== PE 42:9 ==

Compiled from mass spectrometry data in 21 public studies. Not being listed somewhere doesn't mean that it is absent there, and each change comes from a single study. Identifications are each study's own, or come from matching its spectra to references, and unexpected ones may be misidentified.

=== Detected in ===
* skeletal muscle (Mus musculus) — 3 studies
* retina (Mus musculus) — 3 studies
* cerebral cortex (Mus musculus) — 3 studies
* blood plasma (Homo sapiens) — 2 studies
* sciatic nerve (Mus musculus) — 2 studies
* liver (Mus musculus) — 2 studies
* basal ganglia (Mus musculus) — 2 studies
* cerebellum (Mus musculus) — 2 studies
* hippocampus (Mus musculus) — 2 studies
* hypothalamus (Mus musculus) — 2 studies
* medulla (Mus musculus) — 2 studies
* midbrain (Mus musculus) — 2 studies
* olfactory bulb (Mus musculus) — 2 studies
* pons (Mus musculus) — 2 studies
* thalamus (Mus musculus) — 2 studies
* brain (Mus musculus) — 2 studies
* skeletal muscle (Danio rerio) — 1 study
* Huh7 cells (Homo sapiens) — 1 study
* BT-549 cells (Homo sapiens) — 1 study
* prostate (Homo sapiens) — 1 study
* eye (Mus musculus) — 1 study
* kidney (Mus musculus) — 1 study
* blood plasma (Mus musculus) — 1 study
* dorsal root ganglion (Mus musculus) — 1 study
* epididymal adipose tissue (Mus musculus) — 1 study
* lung (Mus musculus) — 1 study
* lung (Mus musculus with Mycobacterium tuberculosis) — 1 study
* spinal cord (Mus musculus) — 1 study
* CD8+ T cells (Mus musculus) — 1 study

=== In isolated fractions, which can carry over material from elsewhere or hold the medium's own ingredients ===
* gastrocnemius muscle, mitochondria (Rattus norvegicus) — 1 study

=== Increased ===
* human BT-549 breast cancer cells | eleostearic acid (25 µM, 8 h) vs vehicle, both with ACSL1 siRNA | 1.5× (n=3)
* activated splenic CD8+ T cells from mice, cultured 24 h with anti-CD3, anti-CD28 and IL-2 | Pgd knockout vs Pgd flox/flox control | 1.6× (n=3)

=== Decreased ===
* eye of 8-10 week old male C57BL/6J mice | Fads2 knockout vs wild type | 6.2× (n=3)
* skeletal muscle of 8-10 week old male C57BL/6J mice | Fads2 knockout vs wild type | 3.3× (n=3)
* spinal cord of Plp1-iCKO-Myrf mice | Cre-positive (Myrf loss) vs Cre-negative, 12 weeks after tamoxifen | 1.6× (n=5)
* spinal cord of Plp1-iCKO-Myrf mice | Cre-positive (Myrf loss) vs Cre-negative, 24 weeks after tamoxifen | 2.1× (n=3)